## Staphylococcus aureus USA300 LAC cells: 6 hours versus 3 hours of growth in TSB (rows 1–225 of 450)

Strain USA300 LAC was grown in tryptic soy broth and cell pellets were harvested at 3 and 6 hours. Proteins from the cellular fraction were quantified by data-independent acquisition mass spectrometry to follow how the proteome changes as the culture moves out of rapid exponential growth.

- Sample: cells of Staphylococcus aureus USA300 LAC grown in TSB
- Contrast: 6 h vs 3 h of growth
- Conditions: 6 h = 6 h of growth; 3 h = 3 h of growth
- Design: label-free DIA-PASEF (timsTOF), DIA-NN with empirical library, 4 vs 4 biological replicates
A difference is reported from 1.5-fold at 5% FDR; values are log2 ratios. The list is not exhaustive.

Of 1930 proteins tested, 290 were higher and 160 lower in “6 h” than in “3 h”.

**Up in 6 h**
- hutU – Urocanate hydratase	+5.6, 4/4 agree, q=6e-12
- acsA – Putative long chain fatty acid-CoA ligase VraA	+5.5, 4/4 agree, q=7e-10
- hutI – Imidazolonepropionase	+5.3, 4/4 agree, q=3e-11
- nanA – N-acetylneuraminate lyase	+5.2, 4/4 agree, q=9e-09
- SAUSA300_2576 – Phosphotransferase system, fructose-specific IIABC component	+5.0, 4/4 agree, q=7e-10
- psmA1 – Phenol-soluble modulin alpha 1 peptide	+4.8, 4/4 agree, q=7e-08
- psmA4 – Phenol-soluble modulin alpha 4 peptide	+4.8, 4/4 agree, q=2e-08
- SAUSA300_0226 – enoyl-CoA hydratase	+4.5, 4/4 agree, q=7e-08
- murP – PTS system MurNAc-GlcNAc-specific EIIBC component	+4.5, 4/4 agree, q=1e-08
- putA – proline dehydrogenase	+4.4, 4/4 agree, q=8e-10
- aldA – Putative aldehyde dehydrogenase AldA	+4.2, 4/4 agree, q=1e-09
- rocA – 1-pyrroline-5-carboxylate dehydrogenase	+4.2, 4/4 agree, q=1e-10
- pckA – Phosphoenolpyruvate carboxykinase (ATP)	+4.1, 4/4 agree, q=7e-10
- fadD – Acyl-CoA dehydrogenase FadD	+4.0, 4/4 agree, q=2e-06
- uhpT – Hexose phosphate transport protein	+4.0, 4/4 agree, q=5e-08
- SAUSA300_0195 – RpiR family transcriptional regulator	+4.0, 4/4 agree, q=5e-07
- arcA – Arginine deiminase	+3.9, 4/4 agree, q=4e-07
- SAUSA300_0331 – Uncharacterized protein	+3.9, 4/4 agree, q=6e-08
- SAUSA300_0225 – Probable acetyl-CoA acyltransferase	+3.9, 4/4 agree, q=9e-09
- mupG – 6-phospho-N-acetylmuramidase	+3.8, 4/4 agree, q=2e-08
- lacA – Galactose-6-phosphate isomerase subunit LacA	+3.7, 4/4 agree, q=7e-09
- SAUSA300_1067 – Antibacterial protein	+3.7, 4/4 agree, q=1e-07
- lacB – Galactose-6-phosphate isomerase subunit LacB	+3.6, 4/4 agree, q=1e-08
- acuA – Acetoin utilization protein AcuA	+3.6, 4/4 agree, q=9e-09
- lip – triacylglycerol lipase	+3.6, 4/4 agree, q=2e-08
- lacF – PTS system lactose-specific EIIA component	+3.6, 4/4 agree, q=5e-07
- SAUSA300_2132 – UPF0457 protein SAUSA300_2132	+3.5, 4/4 agree, q=2e-08
- SAUSA300_0330 – Ascorbate-specific PTS system EIIC component	+3.4, 4/4 agree, q=1e-06
- fadE – Putative long chain fatty acid-CoA ligase VraA	+3.2, 4/4 agree, q=0.0005
- SAUSA300_0636 – Dihydroxyacetone kinase, DhaK subunit	+3.2, 4/4 agree, q=3e-08
- SAUSA300_1988 – Delta-hemolysin	+3.1, 4/4 agree, q=1e-06
- fbp – Fructose-1,6-bisphosphatase class 3	+3.1, 4/4 agree, q=8e-08
- rocD – Ornithine aminotransferase	+3.0, 4/4 agree, q=5e-08
- emp – Extracellular matrix protein-binding protein emp	+2.9, 4/4 agree, q=3e-07
- lacE – PTS system lactose-specific EIICB component	+2.8, 4/4 agree, q=4e-06
- thiM – Hydroxyethylthiazole kinase	+2.7, 4/4 agree, q=7e-08
- acuC – Acetoin utilization protein AcuC	+2.7, 4/4 agree, q=3e-06
- drp35 – Lactonase drp35	+2.6, 4/4 agree, q=3e-08
- SAUSA300_0637 – phosphoenolpyruvate--glycerone phosphotransferase	+2.6, 4/4 agree, q=9e-09
- tenA – Aminopyrimidine aminohydrolase	+2.6, 4/4 agree, q=5e-08
- SAUSA300_0232 – DUF488 domain-containing protein	+2.5, 4/4 agree, q=3e-06
- manA – Mannose-6-phosphate isomerase	+2.5, 4/4 agree, q=1e-06
- rocF – Arginase	+2.5, 4/4 agree, q=2e-08
- lacD – Tagatose 1,6-diphosphate aldolase	+2.5, 4/4 agree, q=2e-07
- gltA – Citrate synthase	+2.5, 4/4 agree, q=2e-08
- SAUSA300_0316 – ROK family protein	+2.4, 4/4 agree, q=1e-07
- murQ – N-acetylmuramic acid 6-phosphate etherase	+2.4, 4/4 agree, q=5e-08
- SAUSA300_2590 – Flavin reductase like domain-containing protein	+2.4, 4/4 agree, q=9e-08
- SAUSA300_0638 – phosphoenolpyruvate--glycerone phosphotransferase	+2.3, 4/4 agree, q=3e-06
- tdcB – L-threonine dehydratase catabolic TdcB	+2.3, 4/4 agree, q=1e-05
- gntK – Gluconate kinase	+2.2, 4/4 agree, q=4e-06
- thiE – Thiamine-phosphate synthase	+2.2, 4/4 agree, q=2e-07
- SAUSA300_2164 – Uncharacterized protein	+2.2, 4/4 agree, q=3e-06
- SAUSA300_0180 – Integral membrane protein LmrP	+2.2, 4/4 agree, q=0.002
- pflB – Formate acetyltransferase	+2.2, 4/4 agree, q=1e-07
- epiF – Lantibiotic epidermin immunity protein F	+2.2, 4/4 agree, q=2e-06
- pnbA – Carboxylic ester hydrolase	+2.2, 4/4 agree, q=5e-06
- ribD – Riboflavin biosynthesis protein RibD	+2.2, 4/4 agree, q=2e-07
- malR – Maltose operon transcriptional repressor	+2.2, 4/4 agree, q=3e-07
- ald1 – Alanine dehydrogenase 1	+2.2, 4/4 agree, q=0.0004
- SAUSA300_0916 – Putative phosphoesterase SAUSA300_0916	+2.1, 4/4 agree, q=6e-08
- SAUSA300_2482 – Uncharacterized protein	+2.1, 4/4 agree, q=8e-08
- ribE – Riboflavin synthase	+2.1, 4/4 agree, q=9e-05
- ribH – 6,7-dimethyl-8-ribityllumazine synthase	+2.0, 4/4 agree, q=3e-05
- argF – Ornithine carbamoyltransferase	+2.0, 4/4 agree, q=2e-06
- fosB – Metallothiol transferase FosB	+2.0, 4/4 agree, q=6e-06
- lacG – 6-phospho-beta-galactosidase	+2.0, 4/4 agree, q=3e-07
- SAUSA300_0385 – General stress protein 17M-like domain-containing protein	+2.0, 4/4 agree, q=2e-06
- hutH – Histidine ammonia-lyase	+2.0, 4/4 agree, q=3e-07
- crtP – 4,4'-diaponeurosporene oxygenase	+2.0, 4/4 agree, q=8e-07
- rbsD – D-ribose pyranase	+2.0, 4/4 agree, q=1e-06
- SAUSA300_0214 – Xylose isomerase-like TIM barrel domain-containing protein	+1.9, 4/4 agree, q=0.0001
- icd – Isocitrate dehydrogenase [NADP]	+1.9, 4/4 agree, q=3e-07
- betB – Betaine-aldehyde dehydrogenase	+1.9, 4/4 agree, q=3e-07
- SAUSA300_1224 – Uncharacterized protein	+1.9, 4/4 agree, q=0.0001
- gudB – Glutamate dehydrogenase	+1.9, 4/4 agree, q=5e-07
- SAUSA300_0208 – Putative maltose ABC transporter, ATP-binding protein	+1.9, 4/4 agree, q=1e-06
- gntR – Gluconate operon transcriptional repressor	+1.8, 4/4 agree, q=2e-06
- treP – PTS system, trehalose-specific IIBC component	+1.8, 4/4 agree, q=6e-06
- isaB – Immunodominant staphylococcal antigen B	+1.8, 4/4 agree, q=9e-07
- crtQ – 4,4'-diaponeurosporenoate glycosyltransferase	+1.8, 4/4 agree, q=2e-06
- arcC1 – Carbamate kinase 1	+1.8, 4/4 agree, q=9e-06
- betA – Oxygen-dependent choline dehydrogenase	+1.8, 4/4 agree, q=7e-06
- mtlF – PTS system mannitol-specific EIICB component	+1.8, 4/4 agree, q=1e-06
- SAUSA300_0129 – Diacetyl reductase [(S)-acetoin forming]	+1.8, 4/4 agree, q=6e-06
- SAUSA300_1058 – Alpha-hemolysin	+1.8, 4/4 agree, q=9e-06
- ndk – Nucleoside diphosphate kinase	+1.7, 4/4 agree, q=1e-06
- SAUSA300_0209 – Maltodextrin-binding protein	+1.7, 4/4 agree, q=1e-06
- SAUSA300_1456 – Alpha-amylase	+1.7, 4/4 agree, q=2e-05
- ribBA – Riboflavin biosynthesis protein RibBA	+1.7, 4/4 agree, q=0.002
- SAUSA300_2279 – LysR family regulatory protein	+1.7, 4/4 agree, q=5e-06
- pdp – Pyrimidine-nucleoside phosphorylase	+1.7, 4/4 agree, q=9e-08
- SAUSA300_0213 – Oxidoreductase, Gfo/Idh/MocA family	+1.6, 4/4 agree, q=0.0001
- SAUSA300_0307 – 5'-nucleotidase, lipoprotein e(P4) family	+1.6, 4/4 agree, q=4e-06
- opuCb – Glycine betaine/carnitine/choline ABC transporter	+1.6, 4/4 agree, q=1e-05
- hpf – Ribosome hibernation promotion factor	+1.6, 4/4 agree, q=5e-06
- sbi – Immunoglobulin-binding protein Sbi	+1.6, 4/4 agree, q=6e-05
- opuCa – Quaternary amine transport ATP-binding protein	+1.6, 4/4 agree, q=1e-06
- SAUSA300_1070 – Acetyltransferase, GNAT family	+1.6, 4/4 agree, q=1e-06
- ftnA – Bacterial non-heme ferritin	+1.5, 4/4 agree, q=3e-05
- SAUSA300_1976 – Probable succinyl-diaminopimelate desuccinylase	+1.5, 4/4 agree, q=5e-05
- glvC – PTS system, arbutin-like IIBC component	+1.5, 4/4 agree, q=5e-05
- opuCc – Glycine betaine/carnitine/choline ABC transporter	+1.5, 4/4 agree, q=2e-05
- odhB – Dihydrolipoyllysine-residue succinyltransferase component of 2-oxoglutarate dehydrogenase complex	+1.5, 4/4 agree, q=6e-06
- nanE – Putative N-acetylmannosamine-6-phosphate 2-epimerase	+1.5, 4/4 agree, q=1e-06
- ssaA – Secretory antigen SsaA	+1.5, 4/4 agree, q=0.0003
- SAUSA300_2575 – Transcriptional antiterminator, BglG family	+1.4, 4/4 agree, q=2e-05
- odhA – 2-oxoglutarate dehydrogenase E1 component	+1.4, 4/4 agree, q=1e-06
- rbsK – Ribokinase	+1.4, 4/4 agree, q=3e-06
- ureE – Urease accessory protein UreE	+1.4, 4/4 agree, q=4e-05
- ureB – Urease subunit beta	+1.4, 4/4 agree, q=0.0002
- crtO – Glycosyl-4,4'-diaponeurosporenoate acyltransferase	+1.4, 4/4 agree, q=0.003

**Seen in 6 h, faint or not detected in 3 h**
- SAUSA300_0314 – Sodium:solute symporter family protein	4/4 replicates

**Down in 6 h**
- nirB – Nitrite reductase [NAD(P)H], large subunit	-3.1, 4/4 agree, q=9e-06
- SAUSA300_1993 – Kinase, pfkB family	-2.8, 4/4 agree, q=3e-07
- trhO – tRNA uridine(34) hydroxylase	-2.7, 4/4 agree, q=1e-06
- panD – Aspartate 1-decarboxylase	-2.6, 4/4 agree, q=9e-07
- SAUSA300_1797 – Uncharacterized protein	-2.4, 4/4 agree, q=1e-08
- SAUSA300_1536 – Threonylcarbamoyladenosine tRNA methylthiotransferase MtaB	-2.3, 4/4 agree, q=8e-08
- SAUSA300_0046 – Uncharacterized protein	-2.2, 4/4 agree, q=7e-05
- ugtP – Processive diacylglycerol beta-glucosyltransferase	-2.0, 4/4 agree, q=1e-06
- SAUSA300_1858 – Radical SAM core domain-containing protein	-1.9, 4/4 agree, q=2e-06
- SAUSA300_2413 – D-histidine (S)-2-aminobutanoyltransferase CntL	-1.8, 4/4 agree, q=5e-05
- SAUSA300_2639 – Cold shock protein CspA	-1.7, 4/4 agree, q=0.0003
- SAUSA300_2269 – Uncharacterized protein	-1.7, 4/4 agree, q=1e-06
- SAUSA300_2344 – uroporphyrinogen-III C-methyltransferase	-1.6, 4/4 agree, q=6e-06
- SAUSA300_1899 – Isochorismatase-like domain-containing protein	-1.5, 4/4 agree, q=5e-06
- ctaB – Protoheme IX farnesyltransferase	-1.5, 4/4 agree, q=0.01
- SAUSA300_1706 – Radical SAM core domain-containing protein	-1.5, 4/4 agree, q=1e-06
- SAUSA300_0090 – TfoX N-terminal domain-containing protein	-1.5, 4/4 agree, q=0.002
- SAUSA300_1569 – Peptidase, U32 family	-1.5, 4/4 agree, q=0.0002
- SAUSA300_1570 – Peptidase, U32 family	-1.4, 4/4 agree, q=0.0008
- SAUSA300_1220 – DNA-binding response regulator, LuxR family	-1.4, 4/4 agree, q=0.0005
- sceD – Probable transglycosylase SceD	-1.4, 4/4 agree, q=0.009
- hemA – Glutamyl-tRNA reductase	-1.4, 4/4 agree, q=0.0002
- queH – Epoxyqueuosine reductase QueH	-1.4, 4/4 agree, q=4e-05
- recQ – DNA helicase RecQ	-1.3, 4/4 agree, q=1e-06
- SAUSA300_2436 – Putative cell wall surface anchor family protein	-1.3, 4/4 agree, q=0.01
- fhuA – Ferrichrome transport ATP-binding protein fhuA	-1.3, 4/4 agree, q=0.0003
- pstS – Phosphate-binding protein PstS	-1.2, 4/4 agree, q=0.0002
- lipA – Lipoyl synthase	-1.2, 4/4 agree, q=4e-06
- rlmN – Probable dual-specificity RNA methyltransferase RlmN	-1.2, 4/4 agree, q=3e-06
- SAUSA300_2137 – Alanine racemase N-terminal domain-containing protein	-1.2, 4/4 agree, q=0.0005
- SAUSA300_2235 – Iron compound ABC transporter, iron compound-binding protein	-1.2, 4/4 agree, q=2e-05
- sarT – Staphylococcal accessory regulator T	-1.2, 4/4 agree, q=0.0005
- SAUSA300_2343 – nitrate reductase (quinone)	-1.1, 4/4 agree, q=0.0002
- lytM – Glycyl-glycine endopeptidase LytM	-1.1, 4/4 agree, q=0.001
- SAUSA300_0798 – Lipoprotein	-1.1, 4/4 agree, q=3e-05
- ftsL – Cell division protein FtsL	-1.1, 4/4 agree, q=0.003
- clfB – Clumping factor B	-1.1, 4/4 agree, q=0.0006
- SAUSA300_0721 – Transferrin receptor	-1.1, 4/4 agree, q=2e-05
- SAUSA300_2523 – Uncharacterized protein	-1.1, 4/4 agree, q=0.0007
- SAUSA300_1807 – Amino acid ABC transporter, ATP-binding protein	-1.0, 4/4 agree, q=0.001
- SAUSA300_0223 – Staphylococcal complement inhibitor	-1.0, 4/4 agree, q=0.0008
- SAUSA300_0274 – Uncharacterized protein	-1.0, 4/4 agree, q=0.0002
- SAUSA300_1997 – UPF0033 domain-containing protein	-1.0, 4/4 agree, q=0.0007
- rot – HTH-type transcriptional regulator rot	-1.0, 4/4 agree, q=0.005
- SAUSA300_1808 – Amino acid ABC transporter, permease/substrate-binding protein	-1.0, 4/4 agree, q=0.0006
- SAUSA300_0107 – Na/Pi cotransporter family protein	-1.0, 4/4 agree, q=0.001
- SAUSA300_2538 – Amino acid permease family protein	-1.0, 4/4 agree, q=0.003
- ltaS – Lipoteichoic acid synthase	-1.0, 4/4 agree, q=0.003
- SAUSA300_0780 – Orthopoxovirus protein, PF05708 family	-0.9, 4/4 agree, q=0.04
- SAUSA300_0174 – Uncharacterized protein	-0.9, 4/4 agree, q=0.007
- SAUSA300_0797 – ABC transporter permease protein	-0.9, 4/4 agree, q=0.01
- SAUSA300_2321 – Putative membrane protein	-0.9, 4/4 agree, q=0.003
- SAUSA300_0199 – RES domain-containing protein	-0.9, 4/4 agree, q=0.0008
- SAUSA300_1407 – Phi SLT ORF 145-like protein, phage transcriptional regulator	-0.9, 3/3 agree, q=0.008
- SAUSA300_2304 – Putative membrane protein	-0.9, 4/4 agree, q=0.001
- SAUSA300_2489 – Antibiotic transport-associated protein-like protein	-0.9, 4/4 agree, q=0.002
- SAUSA300_0222 – Putative membrane protein	-0.9, 4/4 agree, q=0.001
- SAUSA300_2265 – Putative amino acid permease	-0.9, 4/4 agree, q=0.0006
- SAUSA300_1721 – Staphylococcal protein	-0.9, 4/4 agree, q=0.006
- SAUSA300_0956 – GCN5-related N-acetyltransferase	-0.9, 4/4 agree, q=0.0004
- SAUSA300_2384 – Putative Na+/H+ antiporter	-0.9, 4/4 agree, q=0.0005
- nirD – Nitrite reductase [NAD(P)H], small subunit	-0.9, 4/4 agree, q=0.005
- SAUSA300_2042 – HMA domain-containing protein	-0.9, 4/4 agree, q=0.01
- argJ – Arginine biosynthesis bifunctional protein ArgJ	-0.9, 3/3 agree, q=0.004
- SAUSA300_1240 – UPF0154 protein SAUSA300_1240	-0.9, 4/4 agree, q=0.0003
- SAUSA300_1099 – Uncharacterized protein	-0.9, 4/4 agree, q=0.001
- argC – N-acetyl-gamma-glutamyl-phosphate reductase	-0.9, 4/4 agree, q=0.001
- SAUSA300_0271 – ABC transporter, ATP-binding protein	-0.9, 4/4 agree, q=0.007
- SAUSA300_1302 – Uncharacterized protein SAUSA300_1302	-0.9, 4/4 agree, q=0.002
- fruA – Fructose specific permease	-0.9, 4/4 agree, q=0.0007
- isdA – Iron-regulated surface determinant protein A	-0.8, 4/4 agree, q=0.001
- SAUSA300_0575 – UPF0741 protein SAUSA300_0575	-0.8, 4/4 agree, q=0.003
- sirA – Iron compound ABC transporter, iron compound-binding protein SirA	-0.8, 4/4 agree, q=0.001
- SAUSA300_2086 – Uncharacterized protein	-0.8, 4/4 agree, q=0.0006
- SAUSA300_1736 – Putative membrane protein insertion efficiency factor	-0.8, 4/4 agree, q=0.0006
- SAUSA300_1324 – Probable queuosine precursor transporter	-0.8, 4/4 agree, q=0.01
- SAUSA300_0436 – ABC transporter, permease protein	-0.8, 4/4 agree, q=0.009
- pbp4 – Penicillin-binding protein 4	-0.8, 4/4 agree, q=0.0005
- SAUSA300_1186 – YlbF family regulator	-0.8, 4/4 agree, q=0.02
- queE – 7-carboxy-7-deazaguanine synthase	-0.8, 4/4 agree, q=0.0008
- bioB – Biotin synthase	-0.8, 4/4 agree, q=0.02
- metN2 – Methionine import ATP-binding protein MetN 2	-0.8, 4/4 agree, q=0.001
- dabA – Probable inorganic carbon transporter subunit DabA	-0.8, 4/4 agree, q=0.003
- SAUSA300_1802 – Uncharacterized protein	-0.8, 4/4 agree, q=0.009
- SAUSA300_1231 – Gamma-aminobutyrate permease	-0.8, 4/4 agree, q=0.0006
- SAUSA300_1252 – Amino acid carrier protein	-0.8, 4/4 agree, q=0.002
- SAUSA300_1723 – Staphylococcal protein	-0.8, 4/4 agree, q=0.02
- SAUSA300_1734 – Uncharacterized protein	-0.8, 4/4 agree, q=0.01
- SAUSA300_1809 – Putative membrane protein	-0.8, 4/4 agree, q=0.0008
- sdrD – Serine-aspartate repeat-containing protein D	-0.8, 4/4 agree, q=0.004
- SAUSA300_0303 – Putative lipoprotein	-0.8, 4/4 agree, q=0.02
- menE – 2-succinylbenzoate--CoA ligase	-0.8, 4/4 agree, q=0.001
- spxA – Global transcriptional regulator Spx	-0.8, 4/4 agree, q=0.002
- SAUSA300_0013 – Putative membrane protein	-0.8, 4/4 agree, q=0.002
- SAUSA300_2135 – Iron compound ABC transporter, permease protein	-0.8, 4/4 agree, q=0.008
- SAUSA300_0322 – NADH-dependent flavin oxidoreductase, Oye family	-0.8, 4/4 agree, q=0.02
- SAUSA300_0814 – Abi family protein	-0.8, 4/4 agree, q=0.0008
- SAUSA300_0911 – Transporter, monovalent cation:proton antiporter-2 (CPA2) family protein	-0.8, 4/4 agree, q=0.007
- pabA – Para-aminobenzoate synthase, glutamine amidotransferase, component II	-0.8, 4/4 agree, q=0.003
- panC – Pantothenate synthetase	-0.7, 4/4 agree, q=0.001
- prmC – Release factor glutamine methyltransferase	-0.7, 4/4 agree, q=0.02
- SAUSA300_2087 – Peptidase M20 domain-containing protein 2	-0.7, 4/4 agree, q=0.0009
- udk – Uridine kinase	-0.7, 4/4 agree, q=0.009
- queC – 7-cyano-7-deazaguanine synthase	-0.7, 4/4 agree, q=0.0009
- SAUSA300_1875 – Exonuclease	-0.7, 4/4 agree, q=0.005
- SAUSA300_0230 – Putative membrane protein	-0.7, 4/4 agree, q=0.003
- SAUSA300_0114 – HTH-type transcriptional regulator SarS	-0.7, 4/4 agree, q=0.01
- SAUSA300_0683 – Transcriptional regulator, DeoR family	-0.7, 4/4 agree, q=0.001
- SAUSA300_2382 – Calcineurin-like phosphoesterase domain-containing protein	-0.7, 4/4 agree, q=0.01
- SAUSA300_0689 – Glycosyl transferase, group 2 family protein	-0.7, 4/4 agree, q=0.003
- SAUSA300_0566 – Amino acid permease	-0.7, 4/4 agree, q=0.01
- SAUSA300_1208 – Uncharacterized protein	-0.7, 4/4 agree, q=0.002

Proteins for using alternative nutrients rise the most: histidine utilization (hutU, hutI), proline catabolism (putA, rocA), fatty acid degradation (fadD, fadE, acsA, SAUSA300_0225/0226), arginine deiminase (arcA), lactose/galactose metabolism and phosphoenolpyruvate carboxykinase. Phenol-soluble modulins alpha 1 and 4, controlled by the agr quorum-sensing system, also increase strongly. Among the decreases are nitrite reductase (nirB), cold shock protein CspA and several tRNA-modifying enzymes.